Title: Proteins in cattle follicular fluid extracellular vesicles isolated by ultracentrifugation (rows 1–256 of 4608)

Follicular fluid surrounds the developing oocyte in the ovarian follicle and carries extracellular vesicles that take part in signalling between follicle cells and the oocyte. Here vesicles were recovered from cattle follicular fluid by ultracentrifugation, which pellets vesicles but can also bring down soluble protein complexes and lipoproteins.

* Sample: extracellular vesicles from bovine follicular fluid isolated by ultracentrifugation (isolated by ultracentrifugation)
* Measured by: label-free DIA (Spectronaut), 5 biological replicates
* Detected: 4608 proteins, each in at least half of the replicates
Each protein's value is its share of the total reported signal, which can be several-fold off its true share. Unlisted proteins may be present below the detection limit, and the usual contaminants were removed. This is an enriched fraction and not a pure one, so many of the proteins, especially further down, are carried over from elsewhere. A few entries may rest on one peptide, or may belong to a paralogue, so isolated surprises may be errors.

A0A4W2FLG6 (Ig-like domain-containing protein): 16%; ALB (Albumin) [A0A4W2GW83]: 9.8%; LOC113895043 (Serotransferrin) [A0A4W2GXB7]: 4.7%; A0A4W2FKV8 (Ig-like domain-containing protein): 4.3%; A2M (Alpha-2-macroglobulin) [A0A4W2HM51]: 3.1%; APOA1 (Apolipoprotein A1) [A0A4W2DWW2]: 2.2%; C3 (Complement C3) [A0A4W2HFJ5]: 2.1%; MFGE8 (Milk fat globule-EGF factor 8 protein) [A0A4W2C747]: 1.8%; A0A4W2FLC9 (Ig-like domain-containing protein): 1.1%; FGG (Fibrinogen gamma chain) [A0A4W2CJB3]: 1%; LOC113881524 (Complement C4) [A0A4W2GD43]: 0.96%; FGA (Fibrinogen alpha chain) [A0A4W2CJC3]: 0.91%; FGB (Fibrinogen beta chain) [A0A4W2II28]: 0.86%; CLU (Clusterin) [A0A4W2IJH0]: 0.83%; VCAN (Versican) [A0A4W2H6G8]: 0.73%; A1BG (Alpha-1-B glycoprotein) [A0A4W2H1C4]: 0.71%; A0A4W2C4Z6 (Ig-like domain-containing protein): 0.67%; CP (Ceruloplasmin) [A0A4W2FAT2]: 0.65%; HPX (Hemopexin) [A0A4W2I8C4]: 0.65%; ITIH2 (Inter-alpha-trypsin inhibitor heavy chain 2) [A0A4W2FUN7]: 0.57%.
ITIH1 (Inter-alpha-trypsin inhibitor heavy chain 1) [A0A4W2F9D7]: 0.54%; A0A4W2FEC8 (Ig-like domain-containing protein): 0.53%; LOC113881709 (Histone H4) [A0A4W2FKB3]: 0.52%; A0A4W2FI10 (Ig-like domain-containing protein): 0.51%; A0A4W2HPP0 (Histone H2A): 0.51%; HSPB1 (Heat shock protein beta-1) [A0A4W2HKG6]: 0.46%; A0A4W2HRK8 (Ig-like domain-containing protein): 0.45%; APOA2 (Apolipoprotein A-II) [A0A4W2I5U3]: 0.43%; PLG (Plasminogen) [A0A4W2FZY8]: 0.42%; GSN (Gelsolin) [A0A4W2IJA9]: 0.39%; SERPINA1 (Serpin family A member 1) [A0A4W2DYT6]: 0.37%; A0A4W2HHW4 (Ig-like domain-containing protein): 0.36%; F2 (Prothrombin) [A0A4W2I4F4]: 0.35%; LOC113879933 (Serpin A3-1) [A0A4W2HXY3]: 0.34%; AHSG (Alpha-2-HS-glycoprotein) [A0A4W2I777]: 0.33%; GAPDH (Glyceraldehyde-3-phosphate dehydrogenase) [A0A4W2GEV4]: 0.33%; AMBP (Protein AMBP) [A0A4W2DJU4]: 0.33%; FBLN1 (Fibulin-1) [A0A4W2C0I9]: 0.32%; ITIH4 (Inter-alpha-trypsin inhibitor heavy chain 4) [A0A4W2F8Z8]: 0.29%; A0A4W2HM37 (Ig-like domain-containing protein): 0.29%.
HSPA8 (Heat shock protein family A (Hsp70) member 8) [A0A4W2FJT1]: 0.28%; TTR (Transthyretin) [A0A4W2BU20]: 0.27%; C9 (Complement C9) [A0A4W2FBY7]: 0.27%; LOC113906854 (Tubulin alpha chain) [A0A4W2EMU1]: 0.27%; LOC113892681 (Protein HP-25 homolog 2) [A0A4W2GRZ0]: 0.26%; PKM (Pyruvate kinase) [A0A4W2ILU6]: 0.24%; SERPIND1 (Serpin family D member 1) [A0A4W2G034]: 0.24%; SERPINF2 (Serpin family F member 2) [A0A4W2FPV2]: 0.24%; AOC3 (Amine oxidase) [A0A4W2H7N9]: 0.24%; EEF1A1 (Elongation factor 1-alpha) [A0A4W2G2H2]: 0.24%; RPL4 (Large ribosomal subunit protein uL4) [A0A4W2D9F2]: 0.23%; TUBB1 (Tubulin beta chain) [A0A4W2I6X1]: 0.23%; KNG1 (Kininogen 1) [A0A4W2I7M6]: 0.22%; ACTBL2 (Actin beta like 2) [A0A4W2HM79]: 0.22%; A0A4W2FE03 (Ig-like domain-containing protein): 0.22%; SRGN (Serglycin) [A0A4W2DSA5]: 0.21%; RPL27A (Large ribosomal subunit protein uL15) [A0A4W2G788]: 0.2%; FN1 (Fibronectin) [A0A4W2IFP6]: 0.2%; GC (Vitamin D-binding protein) [A0A4W2H086]: 0.19%; SPON1 (Spondin-1) [A0A4W2HPL3]: 0.19%.
LOC113904812 (Histone H4) [A0A4W2I610]: 0.19%; CFB (C3/C5 convertase) [A0A4W2GB42]: 0.18%; HSP90AB1 (Heat shock protein 90 alpha family class B member 1) [A0A4W2ILU5]: 0.18%; HSPG2 (Heparan sulfate proteoglycan 2) [A0A4W2ISB2]: 0.18%; LOC113906359 (Apolipoprotein R-like) [A0A4W2FHS1]: 0.18%; TUBB4B (Tubulin beta chain) [A0A4W2E9B9]: 0.17%; RPS18 (Small ribosomal subunit protein uS13) [A0A4W2DT85]: 0.17%; LOC113881525 (Complement C4-A-like) [A0A4W2I6B9]: 0.17%; LOC113892680 (Protein HP-20 homolog) [A0A4W2DFS8]: 0.17%; HTRA1 (HtrA serine peptidase 1) [A0A4W2GHE4]: 0.16%; FST (Follistatin) [A0A4W2E7K2]: 0.16%; LOC113881522 (Complement C4-like) [A0A4W2GLG2]: 0.16%; C8A (Complement C8 alpha chain) [A0A4W2G8X0]: 0.16%; TUBB (Tubulin beta chain) [A0A4W2C297]: 0.16%; APOA4 (Apolipoprotein A4) [A0A4W2GSL9]: 0.16%; APOE (Apolipoprotein E) [A0A4W2I9H6]: 0.16%; LOC113905817 (Apolipoprotein C-III) [A0A4W2CCP4]: 0.16%; CD84 (CD84 molecule) [A0A4W2G838]: 0.16%; A0A4W2E3Z2 (Ig-like domain-containing protein): 0.15%; RPL14 (Large ribosomal subunit protein eL14) [A0A4W2BQR6]: 0.15%.
SERPINC1 (Antithrombin-III) [A0A4W2FAA0]: 0.15%; C8G (Complement C8 gamma chain) [A0A4W2H600]: 0.15%; A0A4W2FR66 (Ig-like domain-containing protein): 0.15%; C7 (Complement C7) [A0A4W2FCW8]: 0.14%; RPL6 (60S ribosomal protein L6) [A0A4W2E7H4]: 0.14%; VCP (Transitional endoplasmic reticulum ATPase) [A0A4W2CTV6]: 0.14%; RPS3 (Small ribosomal subunit protein uS3) [A0A4W2IMN1]: 0.14%; CFI (Complement factor I) [A0A4W2GYN8]: 0.13%; SERPING1 (Serpin family G member 1) [A0A4W2GNF4]: 0.13%; LOC113882304 (Glutathione S-transferase) [A0A4W2IH89]: 0.12%; RPS8 (40S ribosomal protein S8) [A0A4W2FI09]: 0.12%; LOC113882660 (Large ribosomal subunit protein uL22) [A0A4W2DXM0]: 0.12%; C5 (Complement C5) [A0A4W2FAU8]: 0.12%; ACTB (Actin beta) [A0A4W2DYQ2]: 0.12%; HSD17B1 (Estradiol 17-beta-dehydrogenase) [A0A4W2H9C5]: 0.12%; TUBB2A (Tubulin beta chain) [A0A4W2BPW9]: 0.12%; ACTC1 (Actin alpha cardiac muscle 1) [A0A4W2HWN1]: 0.11%; SERPINE2 (Serpin family E member 2) [A0A4W2GBW3]: 0.11%; LOC113887723 (Histone H2B) [A0A4W2C463]: 0.11%; LOC113879927 (Serpin A3-1) [A0A4W2E7A9]: 0.11%.
RPL18 (Ribosomal protein L18) [A0A4W2EFE8]: 0.11%; LOC113906361 (Complement factor H) [A0A4W2FA66]: 0.11%; RPS6 (40S ribosomal protein S6) [A0A4W2EMD8]: 0.11%; PTGFRN (Prostaglandin F2 receptor inhibitor) [A0A4W2GH06]: 0.1%; TLL2 (Metalloendopeptidase) [A0A4W2H5Z5]: 0.1%; C6 (Complement component C6) [A0A4W2HCB6]: 0.1%; HABP2 (Hyaluronan binding protein 2) [A0A4W2G370]: 0.098%; APOD (Apolipoprotein D) [A0A4W2D194]: 0.097%; C8B (Complement C8 beta chain) [A0A4W2G953]: 0.096%; SOD3 (Superoxide dismutase) [A0A4W2FZJ8]: 0.095%; RPLP0 (60S acidic ribosomal protein P0) [A0A4W2H475]: 0.095%; RPL7 (Ribosomal protein L7) [A0A4W2GAA4]: 0.095%; CLTC (Clathrin heavy chain) [A0A4W2GU17]: 0.094%; PAPSS2 (3'-phosphoadenosine 5'-phosphosulfate synthase 2) [A0A4W2C7W8]: 0.094%; HSP90AA1 (Heat shock protein 90 alpha family class A member 1) [A0A4W2G0N7]: 0.093%; GPX1 (Glutathione peroxidase) [A0A4W2DRA8]: 0.09%; RPL7A (60S ribosomal protein L7a) [A0A4W2F6L8]: 0.087%; A0A4W2G9J6 (Ig-like domain-containing protein): 0.086%; DYNC1H1 (Dynein cytoplasmic 1 heavy chain 1) [A0A4W2FWZ0]: 0.085%; DDX5 (Probable ATP-dependent RNA helicase DDX5) [A0A4W2E058]: 0.082%.
LDHB (L-lactate dehydrogenase) [A0A4W2EZ83]: 0.081%; HRG (Histidine rich glycoprotein) [A0A4W2GSK7]: 0.081%; ADIPOQ (Adiponectin, C1Q and collagen domain containing) [A0A4W2IC39]: 0.081%; RAN (GTP-binding nuclear protein Ran) [A0A4W2CE41]: 0.08%; AKAP13 (A-kinase anchoring protein 13) [A0A4W2GKN9]: 0.078%; RPS16 (Ribosomal protein S16) [A0A4W2HV66]: 0.077%; TUBA4A (Tubulin alpha chain) [A0A4W2GGR2]: 0.076%; IGFALS (Insulin like growth factor binding protein acid labile subunit) [A0A4W2H8N1]: 0.076%; TARS2 (Extracellular matrix protein 1) [A0A4W2GXI3]: 0.075%; SERPINF1 (Serpin family F member 1) [A0A4W2HMQ0]: 0.074%; YBX1 (Y-box binding protein 1) [A0A4W2F9C0]: 0.073%; CALM2 (Calmodulin 1) [A0A4W2I5M5]: 0.071%; RBP4 (Plasma retinol-binding protein) [A0A4W2IH26]: 0.07%; LOC113881649 (Histone H1.3) [A0A4W2DX00]: 0.069%; LOC113905586 (Hemoglobin fetal subunit beta) [A0A4W2E6G0]: 0.068%; BPHL (Biphenyl hydrolase like) [A0A4W2GT62]: 0.068%; HAPLN3 (Hyaluronan and proteoglycan link protein 3) [A0A4W2I7G6]: 0.067%; JCHAIN (Joining chain of multimeric IgA and IgM) [A0A4W2IKA2]: 0.067%; AGT (Angiotensinogen) [A0A4W2IQY5]: 0.066%; RPS13 (Small ribosomal subunit protein uS15) [A0A4W2HR06]: 0.066%.
ZFYVE27 (Protrudin) [A0A4W2FFD4]: 0.066%; STRA6 (Stimulated by retinoic acid 6) [A0A4W2E1N6]: 0.063%; LDHA (L-lactate dehydrogenase) [A0A4W2GQS1]: 0.062%; PCBP2 (Poly(rC) binding protein 2) [A0A4W2FVC0]: 0.062%; BMP1 (Metalloendopeptidase) [A0A4W2D8U0]: 0.061%; SERPINA10 (Serpin family A member 10) [A0A4W2HZ56]: 0.061%; FASN (Fatty acid synthase) [A0A4W2G0H8]: 0.06%; RPS2 (Small ribosomal subunit protein uS5) [A0A4W2H9Y5]: 0.06%; GPX3 (Glutathione peroxidase) [A0A4W2I9H0]: 0.059%; LTF (Lactotransferrin) [A0A4W2ICH2]: 0.059%; TRIM52 (Small ribosomal subunit protein RACK1) [A0A4W2EUE6]: 0.059%; PGK1 (Phosphoglycerate kinase) [A0A4W2IE73]: 0.058%; RPL30 (Large ribosomal subunit protein eL30) [A0A4W2HM10]: 0.058%; CCT4 (T-complex protein 1 subunit delta) [A0A4W2FDF0]: 0.058%; EML6 (EMAP like 6) [A0A4W2CFG3]: 0.057%; PSMA1 (Proteasome subunit alpha type) [A0A4W2CQI7]: 0.057%; CCT3 (T-complex protein 1 subunit gamma) [A0A4W2DDK7]: 0.056%; A0A4W2HEM7 (Ig-like domain-containing protein): 0.055%, seen in 4 of 5; BLVRA (Biliverdin reductase A) [A0A4W2GAG9]: 0.055%; LOC113885872 (Serum amyloid A protein) [A0A4W2GT44]: 0.054%.
RPL15 (Ribosomal protein L15) [A0A4W2H1S4]: 0.054%; CCT8 (T-complex protein 1 subunit theta) [A0A4W2H1W2]: 0.054%; RPSA (Small ribosomal subunit protein uS2) [A0A4W2GSB5]: 0.053%; PSMA7 (Proteasome subunit alpha type) [A0A4W2GLD1]: 0.053%; HNRNPU (Heterogeneous nuclear ribonucleoprotein U) [A0A4W2IEG2]: 0.053%; C2 (Complement C2) [A0A4W2I3V3]: 0.052%; RUVBL1 (RuvB-like helicase) [A0A4W2DUZ8]: 0.052%; PCBP1 (Poly(rC) binding protein 1) [A0A4W2HBH6]: 0.052%; HNRNPK (Heterogeneous nuclear ribonucleoprotein K) [A0A4W2GB36]: 0.052%; ALDOA (Fructose-bisphosphate aldolase) [A0A4W2GRB6]: 0.051%; A0A4W2FSI3 (Ig-like domain-containing protein): 0.051%; RPL13A (Large ribosomal subunit protein uL13) [A0A4W2CJG3]: 0.051%; SERINC5 (Serine incorporator 5) [A0A4W2FA38]: 0.051%; RPL36 (60S ribosomal protein L36) [A0A4W2D0E5]: 0.051%; LOC113906358 (Complement component 4 binding protein alpha) [A0A4W2FFL7]: 0.05%; HNRNPDL (Heterogeneous nuclear ribonucleoprotein D) [A0A4W2EUR2]: 0.05%; RPL13 (60S ribosomal protein L13) [A0A4W2HGE7]: 0.05%; VIM (Vimentin) [A0A4W2CIB6]: 0.049%; RPS27A (Ubiquitin-ribosomal protein eS31 fusion protein) [A0A4W2EAU0]: 0.049%; A0A4W2HI81 (Ig-like domain-containing protein): 0.049%.
AFM (Afamin) [A0A4W2GYG5]: 0.048%; LOC113896348 (Complement C3-like) [A0A4W2GZL0]: 0.048%; AHCY (Adenosylhomocysteinase) [A0A4W2H2Y9]: 0.048%; RPL5 (Ribosomal protein L5) [A0A4W2F9P8]: 0.048%; CLEC3B (C-type lectin domain family 3 member B) [A0A4W2GNB9]: 0.047%; RPL27 (60S ribosomal protein L27) [A0A4W2CDD8]: 0.046%; GPLD1 (Phosphatidylinositol-glycan-specific phospholipase D) [A0A4W2FH11]: 0.045%; LOC113876266 (Large ribosomal subunit protein uL5) [A0A4W2GX85]: 0.045%; YWHAQ (14-3-3 protein theta) [A0A4W2GJ13]: 0.044%; SNRPD3 (Small nuclear ribonucleoprotein Sm D3) [A0A4W2HS33]: 0.044%; PSMC2 (Proteasome 26S subunit, ATPase 2) [A0A4W2F424]: 0.043%; A0A4W2HCL3 (Ig-like domain-containing protein): 0.043%; RUVBL2 (RuvB-like helicase) [A0A4W2IJ03]: 0.043%; LOC113885414 (Conglutinin) [A0A4W2BQZ7]: 0.042%; A0A4W2FKW8 (Ig-like domain-containing protein): 0.042%; THBS1 (Thrombospondin 1) [A0A4W2G1W7]: 0.042%; RPS14 (Ribosomal protein S14) [A0A4W2GJQ2]: 0.041%; SERPINH1 (Serpin H1) [A0A4W2IKB8]: 0.041%; EEF2 (Death associated protein kinase 3) [A0A4W2D5W3]: 0.041%; LOC113881738 (40S ribosomal protein S4) [A0A4W2HHQ1]: 0.041%.
RPS11 (Small ribosomal subunit protein uS17) [A0A4W2E7R0]: 0.041%; SHBG (Sex hormone binding globulin) [A0A4W2I2Y4]: 0.041%; MYL6 (Myosin light chain 6) [A0A4W2F456]: 0.041%; LRG1 (Leucine rich alpha-2-glycoprotein 1) [A0A4W2EQC6]: 0.041%; LOC113891189 (Aldose reductase) [A0A4W2GXB1]: 0.04%; SERPINA5 (Serpin family A member 5) [A0A4W2G6D6]: 0.04%; TCP1 (T-complex protein 1 subunit alpha) [A0A4W2D1A5]: 0.04%; LOC113897706 (Alpha-1-acid glycoprotein) [A0A4W2FFC5]: 0.04%; QSOX1 (Sulfhydryl oxidase) [A0A4W2HBP0]: 0.04%; TBC1D1 (TBC1 domain family member 1) [A0A4W2DHB9]: 0.04%; RPL8 (Large ribosomal subunit protein uL2) [A0A4W2HDP9]: 0.04%; A0A4W2FPA8 (Ig-like domain-containing protein): 0.04%; EEF1D (Eukaryotic translation elongation factor 1 delta) [A0A4W2C247]: 0.039%; CRK (Tyrosine 3-monooxygenase/tryptophan 5-monooxygenase activation protein epsilon) [A0A4W2FTN1]: 0.039%; PGD (6-phosphogluconate dehydrogenase, decarboxylating) [A0A4W2I7C0]: 0.039%; DDX31 (ATP-dependent RNA helicase) [A0A4W2FLK7]: 0.039%; PSMA3 (Proteasome subunit alpha type) [A0A4W2FHH5]: 0.038%; LGALS3BP (Galectin-3-binding protein) [A0A4W2FB75]: 0.038%; A0A4W2FNK4 (Ig-like domain-containing protein): 0.038%; RPL19 (Ribosomal protein L19) [A0A4W2E0U9]: 0.038%.
CPXM1 (Carboxypeptidase X, M14 family member 1) [A0A4W2HRJ9]: 0.038%; PSMA6 (Proteasome subunit alpha type) [A0A4W2CDR8]: 0.038%; MDH2 (Malate dehydrogenase) [A0A4W2FG68]: 0.038%; A0A4W2HJ84 (Ig-like domain-containing protein): 0.037%; RPL18A (60S ribosomal protein L18a) [A0A4W2DHD1]: 0.037%; A0A4W2FBY0 (60S ribosomal protein L29): 0.037%; MYH11 (Myosin heavy chain 11) [A0A4W2HM38]: 0.037%; APCS (Pentraxin family member) [A0A4W2G457]: 0.036%; PSMD11 (Proteasome 26S subunit, non-ATPase 11) [A0A4W2BSQ7]: 0.036%; LUM (Lumican) [A0A4W2HH55]: 0.036%; AMH (Muellerian-inhibiting factor) [A0A4W2HRK9]: 0.036%; MGAM (Maltase-glucoamylase) [A0A4W2HCW7]: 0.036%; LOC113892682 (Protein HP-25 homolog 1) [A0A4W2IDI9]: 0.036%; HNRNPA2B1 (Heterogeneous nuclear ribonucleoproteins A2/B1) [A0A4W2HT96]: 0.035%; RPL12 (Large ribosomal subunit protein uL11) [A0A4W2G267]: 0.035%; ATP1A1 (Sodium/potassium-transporting ATPase subunit alpha) [A0A4W2ET57]: 0.035%; IGF2R (Insulin like growth factor 2 receptor) [A0A4W2FX89]: 0.035%; MVP (Major vault protein) [A0A4W2GSR9]: 0.035%; F13A1 (Coagulation factor XIII A chain) [A0A4W2IBN7]: 0.035%; RPL24 (Ribosomal protein L24) [A0A4W2F392]: 0.034%.
MRPS7 (Mitochondrial ribosomal protein S7) [A0A4W2H8T1]: 0.034%; PRPS1 (ribose-phosphate diphosphokinase) [A0A4W2G9C8]: 0.034%; NTN1 (Netrin-1) [A0A4W2C888]: 0.033%; CAD (CAD protein) [A0A4W2CXE2]: 0.033%; CCT2 (T-complex protein 1 subunit beta) [A0A4W2ECF5]: 0.033%; KRTCAP2 (Keratinocyte-associated protein 2) [A0A4W2EYG9]: 0.033%; ZBTB40 (Complement C1q A chain) [A0A4W2H5Y7]: 0.032%; ATIC (Bifunctional purine biosynthesis protein ATIC) [A0A4W2IE70]: 0.032%; PTX3 (Pentraxin 3) [A0A4W2FLP7]: 0.032%; ENO3 (phosphopyruvate hydratase) [A0A4W2H5P5]: 0.032%; COPA (Coatomer subunit alpha) [A0A4W2F0I3]: 0.032%; COPG1 (Coatomer subunit gamma) [A0A4W2BUC1]: 0.032%; SDCBP (Syndecan binding protein) [A0A4W2CKL3]: 0.031%; MTHFD1 (C-1-tetrahydrofolate synthase, cytoplasmic) [A0A4W2ETG4]: 0.031%; HSP90B1 (Heat shock protein 90 beta family member 1) [A0A4W2I142]: 0.031%; ARF4 (ADP-ribosylation factor) [A0A4W2DQM6]: 0.031%.

Plasma-derived proteins dominate the top of the list: immunoglobulins, albumin, serotransferrin, alpha-2-macroglobulin, complement C3 and the fibrinogen chains. Follicular fluid is largely a filtrate of blood, and ultracentrifugation co-pellets such soluble proteins, so much of this signal is unlikely to be vesicle cargo. The vesicle-associated lactadherin (MFGE8), clusterin and heat shock proteins HSPB1 and HSPA8 are also well represented.